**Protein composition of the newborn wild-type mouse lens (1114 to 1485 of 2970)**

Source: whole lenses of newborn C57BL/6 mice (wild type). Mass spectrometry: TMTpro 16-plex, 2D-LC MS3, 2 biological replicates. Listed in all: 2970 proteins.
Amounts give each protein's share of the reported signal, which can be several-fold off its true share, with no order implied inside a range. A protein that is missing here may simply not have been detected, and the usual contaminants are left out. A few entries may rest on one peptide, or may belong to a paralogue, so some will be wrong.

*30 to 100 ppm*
gene_name	description
Aak1	AP2-associated protein kinase 1
Abhd4	(Lyso)-N-acylphosphatidylethanolamine lipase
Acadl	Long-chain specific acyl-CoA dehydrogenase, mitochondrial
Acp1	Low molecular weight phosphotyrosine protein phosphatase
Actl6a	Actin-like protein 6A
Adam10	Disintegrin and metalloproteinase domain-containing protein 10
Adrm1	Proteasomal ubiquitin receptor ADRM1
Agfg1	Arf-GAP domain and FG repeat-containing protein 1
Agl	Glycogen debranching enzyme
Ahcyl1	S-adenosylhomocysteine hydrolase-like protein 1
Ak1	Adenylate kinase isoenzyme 1
Akr7a2	Aflatoxin B1 aldehyde reductase member 2
Aldh18a1	Delta-1-pyrroline-5-carboxylate synthase
Aldh6a1	Methylmalonate-semialdehyde/malonate-semialdehyde dehydrogenase [acylating], mitochondrial
Alg2	Alpha-1,3/1,6-mannosyltransferase ALG2
Anp32b	Acidic leucine-rich nuclear phosphoprotein 32 family member B
Ap3b1	AP-3 complex subunit beta-1
Ap3m1	AP-3 complex subunit mu-1
Arf5	ADP-ribosylation factor 5
Arih1	E3 ubiquitin-protein ligase ARIH1
Arl1	ADP-ribosylation factor-like protein 1
Arl2	ADP-ribosylation factor-like protein 2
Asns	Asparagine synthetase [glutamine-hydrolyzing]
Aspscr1	Tether containing UBX domain for GLUT4
Asrgl1	Isoaspartyl peptidase/L-asparaginase
Atp5f1e	ATP synthase F(1) complex subunit epsilon, mitochondrial
Atp5if1	ATPase inhibitor, mitochondrial
Atp6v0d1	V-type proton ATPase subunit d 1
Atp6v1c1	V-type proton ATPase subunit C 1
Bclaf1	Bcl-2-associated transcription factor 1
Bin1	Myc box-dependent-interacting protein 1
Brox	BRO1 domain-containing protein BROX
Bsg	Basigin
Btf3l4	Transcription factor BTF3 homolog 4
Bub3	Mitotic checkpoint protein BUB3
Ca2	Carbonic anhydrase 2
Camk2d	Calcium/calmodulin-dependent protein kinase type II subunit delta
Camk2g	Calcium/calmodulin-dependent protein kinase type II subunit gamma
Capza1	F-actin-capping protein subunit alpha-1
Carm1	Histone-arginine methyltransferase CARM1
Cast	Calpastatin
Cavin1	Caveolae-associated protein 1
Ccar2	Cell cycle and apoptosis regulator protein 2
Cdc23	Cell division cycle protein 23 homolog
Cdc34	Ubiquitin-conjugating enzyme E2 R1
Cdk1	Cyclin-dependent kinase 1
Cdk5rap3	CDK5 regulatory subunit-associated protein 3
Chchd3	MICOS complex subunit Mic19
Chid1	Chitinase domain-containing protein 1
Chmp1a	Charged multivesicular body protein 1a
Ciapin1	Anamorsin
Clint1	Clathrin interactor 1
Cltb	Clathrin light chain B
Cmas	N-acylneuraminate cytidylyltransferase
Cnot1	CCR4-NOT transcription complex subunit 1
Cnrip1	CB1 cannabinoid receptor-interacting protein 1
Cope	Coatomer subunit epsilon
Cops8	COP9 signalosome complex subunit 8
Cox5a	Cytochrome c oxidase subunit 5A, mitochondrial
Cp	Ceruloplasmin
Crkl	Crk-like protein
Csrp1	Cysteine and glycine-rich protein 1
Csrp2	Cysteine and glycine-rich protein 2
Ctsa	Lysosomal protective protein
Dazap1	DAZ-associated protein 1
Dctn4	Dynactin subunit 4
Dhrs1	Dehydrogenase/reductase SDR family member 1
Dhx30	ATP-dependent RNA helicase DHX30
Dhx36	ATP-dependent DNA/RNA helicase DHX36
Dip2b	Disco-interacting protein 2 homolog B
Dkc1	H/ACA ribonucleoprotein complex subunit DKC1
Dlat	Dihydrolipoyllysine-residue acetyltransferase component of pyruvate dehydrogenase complex, mitochondrial
Dnajb2	DnaJ homolog subfamily B member 2
Dnajc5	DnaJ homolog subfamily C member 5
Dnajc8	DnaJ homolog subfamily C member 8
Dnase2b	Deoxyribonuclease-2-beta
Dpysl5	Dihydropyrimidinase-related protein 5
Dtd2	D-aminoacyl-tRNA deacylase 2
Dtymk	Thymidylate kinase
Dusp3	Dual specificity protein phosphatase 3
Dync1li2	Cytoplasmic dynein 1 light intermediate chain 2
Ecpas	Proteasome adapter and scaffold protein ECM29
Efhd2	EF-hand domain-containing protein D2
Eif2b2	Translation initiation factor eIF2B subunit beta
Eif2b4	Translation initiation factor eIF2B subunit delta
Eif4e	Eukaryotic translation initiation factor 4E
Eif4h	Eukaryotic translation initiation factor 4H
Emc1	ER membrane protein complex subunit 1
Eml4	Echinoderm microtubule-associated protein-like 4
Epm2aip1	EPM2A-interacting protein 1
Eri3	ERI1 exoribonuclease 3
Ero1a	ERO1-like protein alpha
Ewsr1	RNA-binding protein EWS
Faf2	FAS-associated factor 2
Fam114a1	Protein Noxp20
FAM120A	Constitutive coactivator of PPAR-gamma-like protein 1
Fam136a	Protein FAM136A
Fam98a	Protein FAM98A
Fkbp1a	Peptidyl-prolyl cis-trans isomerase FKBP1A
Fkbp2	Peptidyl-prolyl cis-trans isomerase FKBP2
Flot1	Flotillin-1
Fn3k	Fructosamine-3-kinase
Fryl	FRY like transcription coactivator
Fxr1	RNA-binding protein FXR1
Gclc	Glutamate--cysteine ligase catalytic subunit
Gfus	GDP-L-fucose synthase
Glb1	Beta-galactosidase
Gmppb	Mannose-1-phosphate guanylyltransferase catalytic subunit beta
Gmps	GMP synthase [glutamine-hydrolyzing]
Gnai2	Guanine nucleotide-binding protein G(i) subunit alpha-2
Gnb2	Guanine nucleotide-binding protein G(I)/G(S)/G(T) subunit beta-2
Golga4	Golgin subfamily A member 4
Gpd1	Glycerol-3-phosphate dehydrogenase [NAD(+)], cytoplasmic
Gpm6b	Neuronal membrane glycoprotein M6-b
Gsr	Glutathione reductase, mitochondrial
Gsta4	Glutathione S-transferase A4
Gstm2	Glutathione S-transferase Mu 2
Gstm6	Glutathione S-transferase Mu 6
Gys1	Glycogen [starch] synthase, muscle
H3c1	Histone H3.1
Hagh	Hydroxyacylglutathione hydrolase, mitochondrial
Hebp2	Heme-binding protein 2
Hlcs	Biotin--protein ligase
Hmgn2	Non-histone chromosomal protein HMG-17
Hnrnpf	Heterogeneous nuclear ribonucleoprotein F
Hsd17b12	Very-long-chain 3-oxoacyl-CoA reductase
Hsdl2	Hydroxysteroid dehydrogenase-like protein 2
Ints3	Integrator complex subunit 3
Ist1	IST1 homolog
Itsn1	Intersectin-1
Jam3	Junctional adhesion molecule C
Kif3a	Kinesin-like protein KIF3A
Kpna1	Importin subunit alpha-5
Kpna3	Importin subunit alpha-4
Lancl1	Glutathione S-transferase LANCL1
Larp4	La-related protein 4
Lman1	Protein ERGIC-53
Lman2	Vesicular integral-membrane protein VIP36
Lrp1	Prolow-density lipoprotein receptor-related protein 1
Lsamp	Limbic system-associated membrane protein
Lsm7	U6 snRNA-associated Sm-like protein LSm7
Lypla1	Acyl-protein thioesterase 1
Lypla2	Acyl-protein thioesterase 2
Lztfl1	Leucine zipper transcription factor-like protein 1
Mab21l1	Putative nucleotidyltransferase MAB21L1
Macroh2a2	Core histone macro-H2A.2
Man2c1	Alpha-mannosidase 2C1
Map1s	Microtubule-associated protein 1S
Map2k3	Dual specificity mitogen-activated protein kinase kinase 3
Mapre2	Microtubule-associated protein RP/EB family member 2
Marcksl1	MARCKS-related protein
Mat2a	S-adenosylmethionine synthase isoform type-2
Mcm3	DNA replication licensing factor MCM3
Mcm6	DNA replication licensing factor MCM6
Mdk	Midkine
Mecp2	Methyl-CpG-binding protein 2
Metap2	Methionine aminopeptidase 2
Mob1b	MOB kinase activator 1B
Mpdu1	Mannose-P-dolichol utilization defect 1 protein
Msi1	RNA-binding protein Musashi homolog 1
Msi2	RNA-binding protein Musashi homolog 2
Mtmr9	Myotubularin-related protein 9
Mtpn	Myotrophin
Myg1	MYG1 exonuclease
Myl12b	Myosin regulatory light chain 12B
Nans	N-acetylneuraminate-9-phosphate synthase
Napg	Gamma-soluble NSF attachment protein
Naxe	NAD(P)H-hydrate epimerase
Ndufa10	NADH dehydrogenase [ubiquinone] 1 alpha subcomplex subunit 10, mitochondrial
Ndufa11	NADH dehydrogenase [ubiquinone] 1 alpha subcomplex subunit 11
Ndufa5	NADH dehydrogenase [ubiquinone] 1 alpha subcomplex subunit 5
Ndufb4	NADH dehydrogenase [ubiquinone] 1 beta subcomplex subunit 4
Ndufs3	NADH dehydrogenase [ubiquinone] iron-sulfur protein 3, mitochondrial
Ndufv1	NADH dehydrogenase [ubiquinone] flavoprotein 1, mitochondrial
Ndufv2	NADH dehydrogenase [ubiquinone] flavoprotein 2, mitochondrial
Nhlrc2	NHL repeat-containing protein 2
Nit1	Deaminated glutathione amidase
Nploc4	Nuclear protein localization protein 4 homolog
Nsf	Vesicle-fusing ATPase
Nt5c2	Cytosolic purine 5'-nucleotidase
Nucks1	Nuclear ubiquitous casein and cyclin-dependent kinase substrate 1
Nudt2	Bis(5'-nucleosyl)-tetraphosphatase [asymmetrical]
Nudt22	Uridine diphosphate glucose pyrophosphatase NUDT22
Nudt5	ADP-sugar pyrophosphatase
Ogt	UDP-N-acetylglucosamine--peptide N-acetylglucosaminyltransferase 110 kDa subunit
Optn	Optineurin
Osbpl11	Oxysterol-binding protein-related protein 11
Ostf1	Osteoclast-stimulating factor 1
Pabpc4	Polyadenylate-binding protein
Pacsin2	Protein kinase C and casein kinase substrate in neurons protein 2
Palm	Paralemmin-1
Pals2	Protein PALS2
Parva	Alpha-parvin
Pcbd1	Pterin-4-alpha-carbinolamine dehydratase
Pcnp	PEST proteolytic signal-containing nuclear protein
Pdcd4	Programmed cell death protein 4
Pdpk1	3-phosphoinositide-dependent protein kinase 1
Pdxdc1	Pyridoxal-dependent decarboxylase domain-containing protein 1
Pfas	Phosphoribosylformylglycinamidine synthase
Pfdn5	Prefoldin subunit 5
Pfdn6	Prefoldin subunit 6
Pgm3	Phosphoacetylglucosamine mutase
Pgp	Glycerol-3-phosphate phosphatase
Pin4	Peptidyl-prolyl cis-trans isomerase NIMA-interacting 4
Pitpnb	Phosphatidylinositol transfer protein beta isoform
Ppcs	Phosphopantothenate--cysteine ligase
Ppih	Peptidyl-prolyl cis-trans isomerase H
Ppip5k2	Inositol hexakisphosphate and diphosphoinositol-pentakisphosphate kinase 2
Ppp1cb	Serine/threonine-protein phosphatase PP1-beta catalytic subunit
Prkaa2	5'-AMP-activated protein kinase catalytic subunit alpha-2
Prkag1	5'-AMP-activated protein kinase subunit gamma-1
Prkcd	Protein kinase C delta type
Prrc1	Protein PRRC1
Prxl2a	Peroxiredoxin-like 2A
Psme2	Proteasome activator complex subunit 2
Ptpra	Receptor-type tyrosine-protein phosphatase alpha
Pura	Transcriptional activator protein Pur-alpha
Purb	Transcriptional regulator protein Pur-beta
Pycr3	Pyrroline-5-carboxylate reductase 3
Rab18	Ras-related protein Rab-18
Rab35	Ras-related protein Rab-35
Rab6a	Ras-related protein Rab-6A
Rae1	mRNA export factor
Rbbp4	Histone-binding protein RBBP4
Rbbp7	Histone-binding protein RBBP7
Rbm14	RNA-binding protein 14
Rbp1	Retinol-binding protein 1
Rcn2	Reticulocalbin-2
Reep5	Receptor expression-enhancing protein 5
Rheb	GTP-binding protein Rheb
Riok3	Serine/threonine-protein kinase RIO3
Rpa1	Replication protein A 70 kDa DNA-binding subunit
Rpl18	Large ribosomal subunit protein eL18
Rragc	Ras-related GTP-binding protein C
Rsu1	Ras suppressor protein 1
Rtn3	Reticulon-3
Sae1	SUMO-activating enzyme subunit 1
Samm50	Sorting and assembly machinery component 50 homolog
Sarnp	SAP domain-containing ribonucleoprotein
Sccpdh	Saccharopine dehydrogenase-like oxidoreductase
Sec13	Protein SEC13 homolog
Sec22b	Vesicle-trafficking protein SEC22b
Sec23ip	SEC23-interacting protein
Sec24c	Sec24 related gene family, member C (S. cerevisiae)
Sepsecs	O-phosphoseryl-tRNA(Sec) selenium transferase
Septin11	Septin-11
Sh3bgrl	Adapter Sh3bgrl
Sipa1l3	Signal-induced proliferation-associated 1-like protein 3
Skic8	Superkiller complex protein 8
Slc20a2	Sodium-dependent phosphate transporter 2
Smap1	Stromal membrane-associated protein 1
Smc3	Structural maintenance of chromosomes protein 3
Snap47	Synaptosomal-associated protein 47
Snrpd3	Small nuclear ribonucleoprotein Sm D3
Sntb1	Beta-1-syntrophin
Snx2	Sorting nexin-2
Snx3	Sorting nexin-3
Sod2	Superoxide dismutase [Mn], mitochondrial
Sparc	SPARC
Spcs2	Signal peptidase complex subunit 2
Spryd4	SPRY domain-containing protein 4
Srp14	Signal recognition particle 14 kDa protein
Srp68	Signal recognition particle subunit SRP68
Srp9	Signal recognition particle 9 kDa protein
Srrm2	Serine/arginine repetitive matrix protein 2
Srrt	Serrate RNA effector molecule homolog
Srsf3	Serine/arginine-rich splicing factor 3
Ssr4	Translocon-associated protein subunit delta
Stat5b	Signal transducer and activator of transcription 5B
Stk38	Serine/threonine-protein kinase 38
Strip1	Striatin-interacting protein 1
Stt3a	Dolichyl-diphosphooligosaccharide--protein glycosyltransferase subunit STT3A
Suclg2	Succinate--CoA ligase [GDP-forming] subunit beta, mitochondrial
Surf4	Surfeit locus protein 4
Tagln2	Transgelin-2
Tbc1d15	TBC1 domain family member 15
Tcea1	Transcription elongation factor A protein 1
Tfam	Transcription factor A, mitochondrial
Thumpd1	THUMP domain-containing protein 1
Thumpd3	tRNA (guanine(6)-N(2))-methyltransferase THUMP3
Timm50	Mitochondrial import inner membrane translocase subunit TIM50
Tma7	Translation machinery-associated protein 7
Tmed9	Transmembrane emp24 domain-containing protein 9
Tmem40	Transmembrane protein 40
Tmpo	Lamina-associated polypeptide 2, isoforms alpha/zeta
Tmx1	Thioredoxin-related transmembrane protein 1
Tnfaip8	Tumor necrosis factor alpha-induced protein 8
Tomm70	Mitochondrial import receptor subunit TOM70
Top1	DNA topoisomerase 1
Tpmt	Thiopurine S-methyltransferase
Tra2b	Transformer-2 protein homolog beta
Trappc4	Trafficking protein particle complex subunit 4
Trnt1	CCA tRNA nucleotidyltransferase 1, mitochondrial
Ttll12	Tubulin--tyrosine ligase-like protein 12
Txndc12	Thioredoxin domain-containing protein 12
Txndc17	Thioredoxin domain-containing protein 17
Txnl4a	Thioredoxin-like protein 4A
U2af2	Splicing factor U2AF 65 kDa subunit
Uba5	Ubiquitin-like modifier-activating enzyme 5
Ubap2l	Ubiquitin-associated protein 2-like
Ube2z	Ubiquitin-conjugating enzyme E2 Z
Ube3a	Ubiquitin-protein ligase E3A
Ubqln1	Ubiquilin-1
Ubxn1	UBX domain-containing protein 1
Ubxn6	UBX domain-containing protein 6
Ufd1	Ubiquitin recognition factor in ER-associated degradation protein 1
Ufl1	E3 UFM1-protein ligase 1
Uqcrq	Cytochrome b-c1 complex subunit 8
Vapb	Vesicle-associated membrane protein-associated protein B
Vps25	Vacuolar protein-sorting-associated protein 25
Vps4b	Vacuolar protein sorting-associated protein 4B
Washc5	WASH complex subunit 5
Wnk1	Serine/threonine-protein kinase WNK1
Ykt6	Synaptobrevin homolog YKT6
Zbtb8os	Protein archease
Zyx	Zyxin

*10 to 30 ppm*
gene_name	description
Acin1	Apoptotic chromatin condensation inducer in the nucleus
Adpgk	ADP-dependent glucokinase
Capns1	Calpain small subunit 1
Chchd2	Coiled-coil-helix-coiled-coil-helix domain-containing protein 2
Cox5b	Cytochrome c oxidase subunit 5B, mitochondrial
Cpt1a	Carnitine O-palmitoyltransferase 1, liver isoform
Crim1	Cysteine-rich motor neuron 1 protein
Csk	Tyrosine-protein kinase CSK
Dcps	m7GpppX diphosphatase
Dlgap4	Disks large-associated protein 4
Eef1akmt2	EEF1A lysine methyltransferase 2
Emc7	Endoplasmic reticulum membrane protein complex subunit 7
Gak	Cyclin-G-associated kinase
Get4	Golgi to ER traffic protein 4 homolog
Gsto1	Glutathione S-transferase omega-1
Hexb	Beta-hexosaminidase subunit beta
Hgs	Hepatocyte growth factor-regulated tyrosine kinase substrate
Kif2a	Kinesin-like protein KIF2A
Lamp1	Lysosome-associated membrane glycoprotein 1
Lctl	Lactase-like protein
Lgals3	Galectin-3
Lima1	LIM domain and actin-binding protein 1
Lmnb2	Lamin-B2
Mri1	Methylthioribose-1-phosphate isomerase
Mtch1	Mitochondrial carrier homolog 1
Ncbp1	Nuclear cap-binding protein subunit 1
Necap2	Adaptin ear-binding coat-associated protein 2
Nmral1	NmrA-like family domain-containing protein 1
Nucb1	Nucleobindin-1
Numa1	Nuclear mitotic apparatus protein 1
Oxct1	Succinyl-CoA:3-ketoacid coenzyme A transferase 1, mitochondrial
Rab1b	Ras-related protein Rab-1B
Rab8a	Ras-related protein Rab-8A
Rbm25	RNA-binding protein 25
Rdh11	Retinol dehydrogenase 11
Ric8a	Chaperone Ric-8A
Sdk2	Protein sidekick-2
Selenbp1	Methanethiol oxidase
Sephs1	Selenide, water dikinase 1
Sesn1	Sestrin-1
Sh3gl1	Endophilin-A2
Slc25a12	Electrogenic aspartate/glutamate antiporter SLC25A12, mitochondrial
Slc7a1	High affinity cationic amino acid transporter 1
Snrpb2	U2 small nuclear ribonucleoprotein B''
Tfrc	Transferrin receptor protein 1
Tm9sf4	Transmembrane 9 superfamily member 4
Tomm34	Mitochondrial import receptor subunit TOM34
Tp53bp1	TP53-binding protein 1
Tpp1	Tripeptidyl-peptidase 1
Trap1	Heat shock protein 75 kDa, mitochondrial
Trappc6b	Trafficking protein particle complex subunit 6B
Tspan14	Tetraspanin-14
Tst	Thiosulfate sulfurtransferase
Usp7	Ubiquitin carboxyl-terminal hydrolase 7
Zc3h15	Zinc finger CCCH domain-containing protein 15
Zmpste24	CAAX prenyl protease 1 homolog